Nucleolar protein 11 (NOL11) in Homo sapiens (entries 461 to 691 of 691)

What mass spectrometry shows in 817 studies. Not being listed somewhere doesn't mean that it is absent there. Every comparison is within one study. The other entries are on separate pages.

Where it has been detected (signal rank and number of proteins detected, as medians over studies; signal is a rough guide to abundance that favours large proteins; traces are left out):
granulosa cells	#3500 of 5700 (1 study)
melanoma	#4000 of 7400 (2 studies, 3400 to 4600)
pelvis bone marrow	#3400 of 5500 (1 study)
lung adenocarcinoma cells	#3900 of 7100 (2 studies, 2400 to 5500)
metastatic pancreatic ductal adenocarcinoma tumor	#3900 of 7000 (1 study)
DKFZ-BT66 cells	#3700 of 5700 (1 study)
coronary artery endothelial cells	#3400 of 4800 (1 study)
tumor	#3800 of 6200 (1 study)
prostate cancer organoids	#4100 of 7100 (1 study)
GSC456 glioblastoma stem cells	#4100 of 7000 (1 study)
exocrine pancreas	#4100 of 6700 (1 study)
ovarian tumor	#4300 of 7300 (3 studies, 3300 to 5200)
organotypic epidermis	#4100 of 6700 (1 study)
LGG275 astrocytoma cells	#3600 of 5300 (1 study)
KM12C cells	#4200 of 6800 (1 study)
double-positive cells	#3900 of 5800 (1 study)
blood outgrowth endothelial cells	#4700 of 8300 (1 study)
neurons	#3900 of 5800 (1 study)
microglia	#4400 of 7200 (1 study)
endothelial colony forming cells	#4700 of 8300 (1 study)
NCI-H660 cells	#5000 of 9500 (1 study)
cardiac organoids	#4200 of 6600 (1 study)
head and neck squamous cell carcinoma tumor	#5000 of 9200 (1 study)
KM12SM cells	#4300 of 6700 (1 study)
liver spheroids	#4100 of 5900 (1 study)
cortical organoids	#4100 of 6100 (1 study)
articular chondrocytes	#4600 of 7200 (1 study)
thoracic aorta	#4600 of 6800 (1 study)
valve interstitial cells	#5100 of 7600 (1 study)
prefrontal cortex	#5800 of 8500 (1 study)

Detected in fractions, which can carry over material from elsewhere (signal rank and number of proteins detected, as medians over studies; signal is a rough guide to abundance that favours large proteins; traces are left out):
RPE1 cells, chromatin	#130 of 4600 (1 study)
HEK293 cells, chromatin	#160 of 4500 (1 study)
NCI-H358 tumoroids, extracellular matrix extract	#290 of 2500 (1 study)
fibroblasts, nucleus	#550 of 6600 (1 study)
Huh7 cells, nucleus	#440 of 4200 (1 study)
fibroblasts, nucleus (Homo sapiens with Murine respirovirus)	#560 of 6600 (1 study)
HEK293 cells, Sarkosyl-soluble fraction	#430 of 3300 (1 study)
naive pluripotent stem cells, chromatin	#570 of 5600 (1 study)
KBM-7 cells, chromatin	#440 of 3200 (1 study)
foreskin fibroblasts, nucleus	#530 of 4500 (1 study)
HCT116 cells, nucleus	#480 of 3500 (3 studies, 330 to 900)
U2OS cells, chromatin	#730 of 4400 (2 studies, 270 to 1200)
H1299 cells, nuclear inclusions	#670 of 3300 (1 study)
IMR-90 cells, insoluble fraction	#1000 of 7300 (1 study)
K562 cells, lysosomal insoluble fraction	#810 of 3600 (1 study)
U2OS cells, microtubule-enriched residue	#740 of 2800 (1 study)
SU-DHL-5 cells, chromatin	#850 of 3400 (1 study)
iPSC-derived cardiac fibroblast matrix, decellularized extracellular matrix	#1200 of 5700 (1 study)
16HBE14o- cells, microvesicles	#1100 of 3800 (1 study)
HEK293T cells, microsomes	#1600 of 6400 (1 study)
glioblastoma cells, mitochondria-associated membranes	#2000 of 7500 (1 study)

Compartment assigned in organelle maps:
nucleus	U2OS cells, NCI-H1975 cells, NCI-H2009 cells, NCI-H727 cells, Flp-In 293 cells, HEK293 cells, SGBS preadipocytes, iNeurons, CFBE41o- cells
nucleolus	HEK293 cells, U2OS cells

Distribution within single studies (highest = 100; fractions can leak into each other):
biliary tract cancer cell lines 100, pleura cancer cell lines 97, esophagus cancer cell lines 82, liver cancer cell lines 77, down to kidney cancer cell lines 52
RKO cells 100, induced pluripotent stem cells 56, HT-29 cells 51
U-937 cells 100, SIG-M5 cells 86, HEL92.1.7 cells 78, NB4 cells 66, down to MM1 cells 33
SU.86.86 cells 100, KYSE-270 cells 99, TT cells 25, COR-L24 cells 18
2102Ep cells 100, embryonic stem cells 75
induced pluripotent stem cells 100, iPSC-derived endothelial cells 21, HUVEC 18
HCT116 cells 100, HEK293T cells 78, U2OS cells 71, RPE1 cells 43
HepG2 cells 100, HuH-6 cells 86, PLC/PRF/5 cells 76, HLF cells 76, down to SNU-387 cells 33
MIA PaCa-2 cells 100, PANC-1 cells 86, Panc 10.05 cells 75, HPAC cells 72, down to AsPC-1 cells 47
HepG2 cells 100, Huh-6 cells 86, PLC/PRF/5 cells 76, HLF cells 75, down to SNU-387 cells 32
ES-2 cells 100, NIH:OVCAR-3 cells 90, A2780 cells 88, IGROV1 cells 85, down to KURAMOCHI cells 27
fractions of neural stem cells: nucleus 100, whole 20, cytosol 17

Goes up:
primary B cells isolated from human peripheral blood and cultured | EBV infection (2 days) vs uninfected | 1.8x (n=3)
primary B cells isolated from human peripheral blood and cultured | EBV infection (4 days) vs uninfected | 1.6x (n=3)
primary B cells isolated from human peripheral blood and cultured | EBV infection (7 days) vs uninfected | 1.4x (n=3)
human CD4+ T cells isolated from peripheral blood | anti-CD3/CD28 activation (12 h) vs unstimulated | quantified only in CD4 12 h (n=3)
primary chronic lymphocytic leukemia B cells from peripheral blood of patients, cultured ex vivo | 48 h after BCR stimulation vs before stimulation | 2.1x (n=6)
primary chronic lymphocytic leukemia B cells from peripheral blood of patients, cultured ex vivo | 96 h after BCR stimulation vs before stimulation | 1.8x (n=6)
colon tissue from colorectal cancer patients | colorectal cancer tumor vs adjacent normal tissue | 2.6x (n=45)
normal human dermal fibroblasts cultured in vitro | conversion into adipocyte-like cells vs non-converted fibroblasts | 16x (n=6)
laser-microdissected epithelial cells from human fallopian tube lesions and high-grade serous carcinoma | invasive carcinoma vs FOXJ1-negative epithelium | 1.9x (n=6)
human HEK293T cells | MG132 vs DMSO in complete medium | 2x (n=4)
human HEK293T cells | MG132 vs DMSO in cysteine-free medium | 2.4x (n=4)
human HFF-1 foreskin fibroblasts | HCMV infection (72 h) vs mock, in wild-type cells | 1.8x (n=4)
human HFF-1 foreskin fibroblasts | HCMV infection (72 h) vs mock, in ZAP knockout cells | 1.7x (n=4)
human HMC3 microglial cells | narciclasine (24 h) vs DMSO | 1.5x (n=3)
human Huh7.5 hepatoma cells transduced with lentivirus | Zika virus infection vs mock, in empty-vector control cells | 1.9x (n=4)
human induced pluripotent stem cells 201B7 vs human dermal fibroblasts HDF1388 in culture | iPSC 201B7 vs parental dermal fibroblasts | 4.3x (n=3)
human Jurkat T cells | activation for 6 h vs unstimulated | 1.6x (n=3)
primary non-small cell lung tumours from patients | squamous cell carcinoma vs adenocarcinoma | 1.7x (n=24)
IL-2 expanded human MAIT cells isolated from blood and cultured | stimulation (anti-CD3/CD28, IL-12, IL-18, 18 h) vs IL-2 only | 1.9x (n=4)
human MDA-MB-435 cells | CPYPP (10 µM, 24 h) vs untreated | 1.7x (n=2)
human PANC-1 pancreatic cancer cells | PRLX-93936 (500 nM, 10 h) vs DMSO | 1.8x (n=3)
human induced pluripotent stem cell-derived retinal pigment epithelium monolayers | 12 h after enzymatic dissociation vs undissociated monolayer | 1.6x (n=3)
human induced pluripotent stem cell-derived retinal pigment epithelium monolayers | 48 h after enzymatic dissociation vs undissociated monolayer | 1.5x (n=3)
in vitro differentiated human SGBS adipocytes | 10 µM TBBPA vs DMSO (8 days) | 1.7x (n=4)
human SH-SY5Y neuroblastoma cells | retinoic acid (7 days) vs vehicle | 2.3x (n=3)
chromatin fraction of human U2OS cells | H2O2 (60 min) vs untreated | 2.3x (n=4)
human UM-Chor1 chordoma cells expressing Cas9 | TBXT-inhibiting DARPin D4 vs control DARPin E3_5, both with non-targeting sgRNA | 1.6x (n=3)
tissue-engineered human veins | reconditioning with whole blood vs decellularized | 1.4x (n=15)

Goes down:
human 22Rv1 prostate cancer cells vs human RWPE-1 benign prostate epithelial cells | 22Rv1 prostate cancer cells vs benign RWPE-1 cells, both in MEM | 1.6x (n=3)
human A375 melanoma cells | vemurafenib (24 h) vs untreated | 1.8x (n=3)
human A431 epidermoid carcinoma cells | gefitinib (48 h) vs untreated, both with control siRNA | 1.3x (n=3)
human ASC/TERT1 adipose-derived mesenchymal stem cells carrying a control shRNA vector | osteogenic induction for 14 days vs growth medium (day 0), control shRNA cells | 1.6x (n=3)
chromatin fraction of human BLaER1 cells | 24 h after induction vs uninduced, both DMSO vehicle | 2.4x (n=3)
surgically resected breast tissue from patients with triple-negative breast cancer | triple-negative breast tumor vs matched adjacent non-tumor tissue | 1.7x (n=9)
primary normal human bronchial epithelial cells (NHBE) grown in culture | SARS-CoV infection vs mock, both vehicle-treated | 1.9x (n=6)
human cerebral organoids derived from stem cells | day 25 vs day 0 of differentiation | 1.7x (n=4)
human cerebral organoids derived from stem cells | day 43 vs day 0 of differentiation | 2.2x (n=4)
human cerebral organoids derived from stem cells | day 70 vs day 0 of differentiation | 2.5x (n=4)
human cerebral organoids derived from stem cells | day 120 vs day 0 of differentiation | 2.6x (n=4)
primary human coronary artery endothelial cells cultured for 7 days | 1% O2 vs 20% O2 for 7 days | 1.6x (n=5)
10-week cortical organoids differentiated from human induced pluripotent stem cells vs human induced pluripotent stem cells (UCLiOO017-A-1 line) | cortical organoids (IDMA medium) vs undifferentiated iPSCs | 4x (n=3)
10-week cortical organoids differentiated from human induced pluripotent stem cells vs human induced pluripotent stem cells (UCLiOO017-A-1 line) | cortical organoids (BrainPhys medium) vs undifferentiated iPSCs | 7.3x (n=3)
human cultured cell line | 17-AAG vs DMSO, in wild-type cells | 1.5x (n=3)
cultured human cells | STM METTL3 inhibitor vs DMSO | 1.6x (n=4)
human neural stem cells differentiated in culture for 14 days vs human neural stem cells in culture | 14 days of differentiation (PBS) vs undifferentiated | 1.8x (n=3)
human neocortex-derived neuroepithelial stem cell cultures | 90 days of differentiation vs undifferentiated stem cells | 1.8x (n=3)
embryoid bodies differentiated from human hi12 iPSCs vs human hi12 induced pluripotent stem cells | embryoid bodies vs iPSCs | 1.4x (n=3)
embryoid bodies differentiated from human H9 embryonic stem cells vs human H9 embryonic stem cells | embryoid body differentiation vs undifferentiated stem cells | 1.4x (n=3)
embryoid bodies differentiated from human HS980 embryonic stem cells vs human HS980 embryonic stem cells | embryoid body differentiation vs undifferentiated stem cells | 1.5x (n=3)
FACS-sorted erythroid cells from in vitro differentiation of human CD34+ hematopoietic stem and progenitor cells | polychromatophilic stage vs late basophilic stage | 1.6x (n=4)
human HCC827 lung adenocarcinoma cells | gefitinib-resistant HCC827/GR vs parental HCC827 | 2x (n=3)
human HEK293T cells | chronic heat stress 39 °C for 4 days vs 37 °C, Hsp90α knockout | 1.9x (n=3)
human HEK293T cells | chronic heat stress 39 °C for 4 days vs 37 °C, Hsp90β knockout | 1.8x (n=3)
human hematopoietic stem cells cultured ex vivo | day 11 vs day 7 of culture | 2.8x (n=4)
human HL-60 clone 15 cells | sodium butyrate (0.5 mM, 5 days) vs undifferentiated | 1.5x (n=4)
human HT-29 colorectal adenocarcinoma cells | 25 µM mitragynine (24 h) vs DMSO vehicle | 1.8x (n=5)
human Huh7.5 hepatoma cells transduced with lentivirus | dengue virus 2 infection vs mock, in empty-vector control cells | 2.4x (n=5)
human imBMEP-A immortalized bone marrow erythroid progenitor cells | day 7 vs day 0 of differentiation | 6.7x (n=8)
proliferative early-passage human IMR90 lung fibroblasts | DMAG-17 (3 days) vs untreated | 1.9x (n=3)
induced hepatocytes differentiated from human iPSCs in culture vs human induced pluripotent stem cells | induced hepatocytes vs iPSCs, both control | quantified only in iPSC control (n=5)
human hiPSC-derived Ngn2-induced neurons vs human hiPSCs | Ngn2-induced neurons (18 days) vs hiPSCs | 3.2x (n=2)
human iPSC-derived NGN2-induced glutamatergic neurons | differentiation time point 10 vs time point 1 | 2.9x (n=2)
H9 human embryonic stem cells differentiating into induced neurons by NGN2 induction | day 1 vs day 0 of neuronal differentiation | 1.7x (n=2)
H9 human embryonic stem cells differentiating into induced neurons by NGN2 induction | day 2 vs day 0 of neuronal differentiation | 2.5x (n=2)
H9 human embryonic stem cells differentiating into induced neurons by NGN2 induction | day 4 vs day 0 of neuronal differentiation | 2.8x (n=2)
H9 human embryonic stem cells differentiating into induced neurons by NGN2 induction | day 6 vs day 0 of neuronal differentiation | 3.8x (n=2); this study has 3 more such comparisons
human iPSC-derived cells carrying doxycycline-inducible NGN2, cultured feeder-free | day 7 of neuronal induction vs undifferentiated iPSCs | 3.1x (n=3)
human iPSC-derived cells carrying doxycycline-inducible NGN2, cultured feeder-free | day 14 of neuronal induction vs undifferentiated iPSCs | 3x (n=3)
human iPSC-derived cardiomyocytes | day 60 vs day 5 of maturation, wild type | 4.5x (n=3)
human iPSC-derived endothelial cells vs human induced pluripotent stem cells | iPSC-derived endothelial cells (day 21) vs undifferentiated iPSCs | 4.1x (n=3)
human induced pluripotent stem cells differentiated into keratinocytes in culture | day 17 of differentiation vs day 0 | 3.2x (n=5)
human KOLF2.1J iPSCs differentiated into neurons in culture | day 7 of neuronal differentiation vs undifferentiated iPSCs | 2.2x (n=5)
human KOLF2.1J iPSCs differentiated into neurons in culture | day 10 of neuronal differentiation vs undifferentiated iPSCs | 3.5x (n=5)
human KOLF2.1J iPSCs differentiated into neurons in culture | day 14 of neuronal differentiation vs undifferentiated iPSCs | 3.9x (n=5)
human KOLF2.1J iPSCs differentiated into neurons in culture | day 21 of neuronal differentiation vs undifferentiated iPSCs | 3.6x (n=5)
human KOLF2.1J iPSCs differentiated into neurons in culture | day 28 of neuronal differentiation vs undifferentiated iPSCs | 4.2x (n=5)
human Ff-I01 iPSCs differentiated into hepatocyte-like cells in 2D culture | day 11 of differentiation vs day 0 iPSCs | 1.4x (n=3)
human Ff-I01 iPSCs differentiated into hepatocyte-like cells in 2D culture | day 13 of differentiation vs day 0 iPSCs | 1.8x (n=3)
human Ff-I01 iPSCs differentiated into hepatocyte-like cells in 2D culture | day 17 of differentiation vs day 0 iPSCs | 2.1x (n=2)
human Ff-I01 iPSCs differentiated into hepatocyte-like cells in 2D culture | day 21 of differentiation vs day 0 iPSCs | 3.2x (n=3)
human jejunal enteroids derived from adult stem cells | apical-out suspension culture vs Matrigel culture, both in differentiation medium for 6 days | 1.9x (n=4)
lysosomes isolated by Lyso-IP from human K562 CRISPRi cells (total lysosomal extract) | ATP6V1E1 knockdown vs non-targeting control | 1.4x (n=3)
human LNCaP cells grown in charcoal-stripped serum medium | 10 nM R1881 vs ethanol vehicle | 1.9x (n=3)
human LUHMES cells differentiated towards neurons in culture | day 15 of differentiation vs day 0, wild type | 3.9x (n=3)
human MCF10A cells | TGF-β1 (10 days) vs untreated | 1.6x (n=2)
human MCF7 breast cancer cells | long-term estrogen-deprived (LTED) vs parental, both serum-starved and unstimulated | 1.8x (n=3)
human MCF7 breast cancer cells | long-term estrogen-deprived (LTED) cells in their own estrogen-free medium vs parental cells in normal medium | 2.5x (n=3)
human MCF7 breast cancer cells | long-term estrogen deprivation vs parental regular medium | 2.5x (n=3)
human MDA-MB-231 breast cancer cells | palbociclib (7 days) vs DMSO, in serum-containing medium | 2.3x (n=2)
human MDA-MB-231 breast cancer cells | palbociclib (7 days) vs DMSO, serum-free medium for the last 24 h | 1.9x (n=3)
human MO3.13 oligodendroglial cell line | PMA (96 h) vs untreated | 1.7x (n=3)
primary human myotubes differentiated in culture from skeletal muscle myoblasts in serum-free medium | IGF1 supplementation vs none, day 7 of differentiation | 4x (n=4)
3D neural stem cell spheroids derived from human SBAD2 iPSCs by neural induction vs human SBAD2 induced pluripotent stem cells | day 21 neural stem cells vs day 0 iPSCs | 2.1x (n=5)
human PANC-1 pancreatic cancer cells | RMC-7977 (168 h) vs DMSO | 1.6x (n=3)
human ReNcell neural stem cells differentiated into neurons | day 3 vs day 0 of neuronal induction, 2D culture | 2x (n=2)
human ReNcell neural stem cells differentiated into neurons | day 8 vs day 0 of neuronal induction, 2D culture | 2.6x (n=2)
human ReNcell neural stem cells differentiated into neurons | day 18 vs day 0 of neuronal induction, 2D culture | 2.5x (n=2)
human ReNcell neural stem cells differentiated into neurons | day 3 vs day 0 of neuronal induction, 3D culture | 1.7x (n=2)
human ReNcell neural stem cells differentiated into neurons | day 8 vs day 0 of neuronal induction, 3D culture | 1.4x (n=2)
human RPE1 cells arrested in G1 with palbociclib | palbociclib 6 days vs 2 days | 1.4x (n=3)
human RPE1 cells arrested in G1 with palbociclib | palbociclib alone (enlarged) vs palbociclib plus Torin1 for 6 days | 1.4x (n=3)
human SEM B-cell acute lymphoblastic leukemia cells carrying an auxin-inducible degron on CTCF | CTCF degradation by IAA (48 h) vs untreated | 1.3x (n=3)
human SH-SY5Y neuroblastoma cells | differentiated vs undifferentiated, wild type | 2x (n=3)
human SH-SY5Y neuroblastoma cells | retinoic acid then retinoic acid plus TPA in 3% FBS for 6 days vs undifferentiated | 1.7x (n=3)
human SK-HEP-1 hepatocellular carcinoma cells | 3D culture vs 2D culture | 1.5x (n=4)
human pluripotent stem cells differentiating into cerebral organoids | 8 days vs 0 min of differentiation | 1.4x (n=4)
human naive pluripotent stem cells differentiated in 2D culture toward trophectoderm | 2% DMSO vs N2B27 medium without DMSO | 1.6x
human U1 promonocytic cells latently infected with HIV-1 | DON plus prostratin vs untreated | 1.3x (n=3)
human U251 glioblastoma cells under continuous temozolomide treatment | temozolomide for 6 days vs untreated | 1.8x (n=5)

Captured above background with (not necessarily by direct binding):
GFP pull-downs from chromatin-enriched fractions of human cells | mutant GFP-ELOF1 pull-down vs GFP alone, untreated | 11x (n=4)
His-tag pull-downs from cultured human cells | His-VAPA pull-down vs His-GFP alone | 2.5x (n=4)
BioID streptavidin pull-downs of BirA*-ARGLU1 from human Flp-In T-REx 293 cells vs streptavidin pull-downs of BirA* control from human Flp-In T-REx 293 cells | BirA*-ARGLU1 pull-down vs BirA* alone, both vehicle-treated | 52x (n=2)
BioID proximity-labeling pull-downs from human Flp-In T-REx 293 cells | BirA-ADAR1 p110 vs BirA-GFP, untreated | quantified only in p110 untreated (n=3)
BioID proximity-labeling pull-downs from human Flp-In T-REx 293 cells | BirA-ADAR1 p110 vs BirA-GFP, both interferon alpha 2a treated | quantified only in p110 IFN (n=3)
BioID proximity-labeling pull-downs from human Flp-In T-REx 293 cells | BirA-ADAR1 p110 vs BirA-GFP, both poly(I:C) treated | quantified only in p110 poly(I:C) (n=3)
BioID proximity-labeling pull-downs from human Flp-In T-REx 293 cells | BirA-ADAR1 p110 EAA mutant vs BirA-GFP, untreated | quantified only in p110 EAA untreated (n=3); this study has 2 more such comparisons
anti-GFP pull-downs from human HCT116 cells | UTP4-GFP pull-down vs control | 38x (n=3)
anti-GFP pull-downs from human HCT116 cells | TSR1-GFP pull-down vs untagged control | 2.5x (n=3)
anti-GFP pull-downs from human HCT116 cells | PES1-GFP pull-down vs untagged control | 2.6x (n=5)
streptavidin pull-downs of biotinylated proteins from human HEK293 Flp-In T-REx cells | BioID2-RPA1 pull-down vs parental cells without bait, untreated | quantified only in RPA1 untreated (n=3)
streptavidin pull-downs of biotinylated proteins from human HEK293 Flp-In T-REx cells | BioID2-RPA3 pull-down vs parental cells without bait, untreated | quantified only in RPA3 untreated (n=3)
streptavidin pull-downs of biotinylated proteins from human HEK293 Flp-In T-REx cells carrying doxycycline-inducible GNL3-BirA-FLAG | GNL3-BirA BioID (doxycycline + biotin) vs doxycycline only | quantified only in GNL3 BioID (n=3)
streptavidin pull-downs from human HEK293 Flp-In cells expressing doxycycline-induced TurboID-NUDT5, grown with adenosine and biotin vs streptavidin pull-downs from human HEK293 Flp-In cells expressing doxycycline-induced TurboID-GFP, grown with adenosine and biotin | TurboID-NUDT5 vs TurboID-GFP | 3.6x (n=3)
human HEK293T cells, nucleus proximity-labeling samples | BmTyr with Cu labeling vs untransfected | quantified only in BmTyr Cu (n=3)
Strep-Tactin pull-downs from human HEK293T cell lysate | H1.2 pull-down vs empty beads | quantified only in H1.2 (n=3)
streptavidin pull-downs of biotinylated proteins from human HEK293T cells | C-terminal BirA-PAX3-FOXO1 proximity labelling vs BirA alone | 3.3x (n=4)
Strep-tag pull-downs from human HEK293T cell lysate with recombinant H1.2 bait vs Strep-tag pull-downs from human HEK293T cell lysate with no bait protein | H1.2 pull-down vs beads only | quantified only in H1.2 wild-type (n=3)
anti-FLAG pull-downs from human HEK293T cells | wild-type 3xFLAG-RPAP3 pull-down vs empty FLAG vector | quantified only in RPAP3 WT (n=3)
anti-GFP chromatin pull-downs from human HEK293T cells with doxycycline-induced GFP-tagged protein | ZBTB7A-GFP pull-down vs GFP alone | quantified only in ZBTB7A-GFP (n=2)
anti-GFP pull-downs from human HEK293T cells expressing EGFP-RBM10 vs anti-GFP pull-downs from human HEK293T cells expressing EGFP | EGFP-RBM10 pull-down vs EGFP alone, both untreated | quantified only in RBM10 untreated (n=3)
streptavidin-bead pull-downs from human HEK293T cell lysate | chromatosome (unmodified H1.2) pull-down vs empty beads | 9.8x (n=3)
streptavidin pull-downs from human HEK293T cells expressing miniTurbo | G4PID pull-down vs miniTurbo alone | quantified only in G4PID (n=3)
BioID2 streptavidin pull-downs from human HEK293T cells | BioID2-LRRK2 pull-down vs BioID2 tag alone | 6.3x (n=9)
human Group 3 medulloblastoma cells | NDP52 IP vs control IP, both irradiated | 3.1x (n=3)
streptavidin pull-downs from human cells with doxycycline-induced NRAS Q61R expression after 14 days of senescence induction | 673A-Ald probe pull-down vs DMSO no-probe control | quantified only in 673A-Ald probe (n=4)
streptavidin pull-downs from human cells with doxycycline-induced NRAS Q61R expression after 14 days of senescence induction | 673A-MA probe pull-down vs DMSO no-probe control | quantified only in 673A-MA probe (n=4)
anti-GFP pull-downs from human hTERT-RPE1 WDR34-knockout cells stably expressing GFP-tagged proteins | GFP-WDR34 full-length pull-down vs GFP alone | 3.2x (n=2)
GFP-Trap pull-downs from human RPE1 WDR34 knockout cells stably expressing GFP-tagged proteins | GFP-WDR34 wild type pull-down vs GFP alone | 3.6x (n=2)
streptavidin pull-downs from human U2OS Flp-In T-REx cells expressing TurboID fusions, induced with tetracycline for 24 h | TurboID-TAp53β pull-down vs TurboID alone | 3.6x (n=3)

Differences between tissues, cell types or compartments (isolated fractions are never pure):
Homo sapiens | embryonal carcinoma cells vs foreskin fibroblasts | quantified only in EC cells (n=3)
Homo sapiens | blood outgrowth endothelial cells vs umbilical vein endothelial cells, both untreated | 2.2x lower (n=3)
Homo sapiens | cancer-associated fibroblasts vs cancer cell lines | 2.1x lower (n=3)
Homo sapiens CD4+ T cells | nucleus vs cytosol, resting cells | 7.9x higher (n=3)
Homo sapiens cultured cells | nucleus vs cytoplasm in mock-infected cells | 99x higher (n=4)
Homo sapiens | embryonic stem cells vs foreskin fibroblasts | quantified only in hESCs (n=3)
laser-microdissected epithelial cells from human fallopian tube lesions and high-grade serous carcinoma | FOXJ1-positive vs FOXJ1-negative epithelium | 1.6x lower (n=25)
Homo sapiens | fibroblasts vs embryonic stem cells | 1.7x lower (n=3)
Homo sapiens | fibroblasts vs iPSCs | 1.6x lower (n=3)
Homo sapiens | foreskin fibroblasts vs H9 embryonic stem cells | 1.7x lower (n=3)
Homo sapiens | foreskin fibroblasts vs HS980 embryonic stem cells | 1.4x lower (n=3)
Homo sapiens | HCT116 vs HCT15 cells, both with BSA vehicle | 1.7x higher (n=6)
Homo sapiens HEK293F cells | nuclear fraction vs cytoplasmic fraction | 7.7x higher (n=4)
Homo sapiens | hepatic stellate cells vs hepatocytes | 7.4x higher (n=3)
Homo sapiens | HepG2 cells vs PH5CH hepatocytes | 1.9x higher (n=3)
Homo sapiens | HUVECs vs iPSCs | 4.9x lower (n=3)
Homo sapiens | KURAMOCHI vs OVSAHO cells | 2.4x lower (n=6)
Homo sapiens | KURAMOCHI vs NIHOVCAR3 cells | 3.3x lower (n=6)
sorted cells of the IDH1-mutant astrocytoma-derived line LGG275 after growth factor withdrawal | CD44-negative GLAST-negative oligodendrocyte-like cells vs CD44-positive GLAST-positive astrocyte-like cells | 1.7x higher (n=3)
Homo sapiens | liver sinusoidal endothelial cells vs hepatocytes | 9.7x higher (n=3)
human neural stem cells | nucleus vs whole cell input | 4.9x higher (n=4)
human neural stem cells | nucleus vs cytosol | 5.8x higher (n=4)
Homo sapiens | RKO cells vs iPSCs | 1.8x higher (n=3)

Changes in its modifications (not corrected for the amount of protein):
K125 ubiquitination (diGly remnant on lysine) (Q9H8H0): human SH-SY5Y cells | CCNF knockout vs wild type | 2.2x lower (n=4)
K344 acetylation (Q9H8H0): human HAP1 cells | HDAC3 knockout with catalytically inactive HDAC3 vs wild type | 1.6x higher (n=3)
K583 acetylation (Q9H8H0): human HAP1 cells | HDAC3 knockout with catalytically inactive HDAC3 vs wild type | 1.5x higher (n=3)
K705 acetylation (Q9H8H0): human HAP1 cells | HDAC3 knockout with catalytically inactive HDAC3 vs wild type | 1.4x higher (n=3)